== TRIB3 interaction partners in mouse IBA brown adipocyte-lineage cells: TRIB3-tGFP versus tGFP pull-down ==

TRIB3 is a pseudokinase of the Tribbles family. It lacks catalytic activity but binds kinases, ubiquitin ligases and transcription factors and changes what they do. Mouse IBA brown pre-adipocyte cells carrying a doxycycline-inducible TRIB3 fused to turboGFP were induced, and the fusion protein was captured on GFP-Trap beads. Cells expressing turboGFP alone were processed the same way to flag proteins that stick to the tag or the beads.

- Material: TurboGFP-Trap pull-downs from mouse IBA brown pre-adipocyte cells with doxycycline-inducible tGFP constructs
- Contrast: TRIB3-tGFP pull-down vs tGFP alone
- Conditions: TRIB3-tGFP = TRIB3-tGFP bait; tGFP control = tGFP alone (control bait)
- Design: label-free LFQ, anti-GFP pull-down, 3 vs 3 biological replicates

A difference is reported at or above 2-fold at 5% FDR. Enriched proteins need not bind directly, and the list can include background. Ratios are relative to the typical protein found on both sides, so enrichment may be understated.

Of 2715 proteins tested, 37 were enriched.

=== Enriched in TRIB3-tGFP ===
symbol	protein_id	name	factor	replicates_agreeing
Trib3	Q8K4K2	Tribbles homolog 3	1100x	3/3
Timm13	P62075	Mitochondrial import inner membrane translocase subunit Tim13	35x	3/3
Timm8a1	Q9WVA2	Mitochondrial import inner membrane translocase subunit Tim8 A	15x	3/3
Timm8b	P62077	Mitochondrial import inner membrane translocase subunit Tim8 B	13x	3/3
Myl4	P09541	Myosin light chain 4	5.2x	3/3
Myl6b	Q8CI43	Myosin light chain 6B	4.1x	3/3
Mrpl2	Q9D773	Large ribosomal subunit protein uL2m	3.3x	2/2
Myl6	Q60605	Myosin light polypeptide 6	3.2x	3/3
Tpm2	A2AIM4	Tropomyosin 2, beta	2.9x	3/3
Add1	Q9QYC0	Alpha-adducin	2.8x	3/3
Akap8	Q9DBR0	A-kinase anchor protein 8	2.6x	3/3
Myh9	Q8VDD5	Myosin-9	2.5x	3/3
Maz	P56671	Myc-associated zinc finger protein	2.3x	3/3
Trip4	Q9QXN3	Activating signal cointegrator 1	2.3x	3/3
Eif2a	Q8BJW6	Eukaryotic translation initiation factor 2A	2.3x	3/3
Smad3	Q8BUN5	Mothers against decapentaplegic homolog 3	2.3x	2/2
Tpm3	E9Q7Q3	Tropomyosin 3, gamma	2.2x	3/3
Efcab7	Q8VDY4	EF-hand calcium-binding domain-containing protein 7	2.2x	3/3
Dpy30	Q99LT0	Protein dpy-30 homolog	2.2x	3/3
Rbm10	Q99KG3	RNA-binding protein 10	2.2x	3/3
Cdk13	Q69ZA1	Cyclin-dependent kinase 13	2.2x	3/3
Map4k5	Q8BPM2	Mitogen-activated protein kinase kinase kinase kinase 5	2.2x	3/3
Rps19bp1	Q8C6B9	Active regulator of SIRT1	2.1x	3/3
Cactin	Q9CS00	Splicing factor Cactin	2.1x	3/3
Pura	P42669	Transcriptional activator protein Pur-alpha	2.1x	3/3
Tmod2	Q9JKK7	Tropomodulin-2	2.1x	3/3
Kcmf1	Q80UY2	E3 ubiquitin-protein ligase KCMF1	2.1x	3/3
Pnkp	Q9JLV6	Bifunctional polynucleotide phosphatase/kinase	2x	3/3
Pym1	Q8CHP5	Partner of Y14 and mago	2x	3/3

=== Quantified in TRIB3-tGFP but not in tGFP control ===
gene_name	protein_id	name	replicates_detected
Ccdc124	Q9D8X2	Coiled-coil domain-containing protein 124	3/3
Ppig	A2AR02	Peptidyl-prolyl cis-trans isomerase G	3/3
Atf4	Q06507	Cyclic AMP-dependent transcription factor ATF-4	3/3
Mrps14	Q9CR88	Small ribosomal subunit protein uS14m	3/3
Taf10	Q8K0H5	Transcription initiation factor TFIID subunit 10	3/3
Fam193a	Q8CGI1	Protein FAM193A	3/3
Pdap1	Q3UHX2	28 kDa heat- and acid-stable phosphoprotein	3/3
Mtmr1	Q9Z2C4	Phosphatidylinositol-3-phosphate phosphatase MTMR1	3/3

Besides the bait itself, the most enriched proteins are the small intermembrane-space chaperones TIMM13, TIMM8A1 and TIMM8B, which points to a mitochondrial link for TRIB3. ATF4, a well-known TRIB3 partner, was detected only with the TRIB3 bait. Several actomyosin components (non-muscle myosin II light and heavy chains, tropomyosins) are also enriched; these often bind beads nonspecifically, so their enrichment should be read with caution.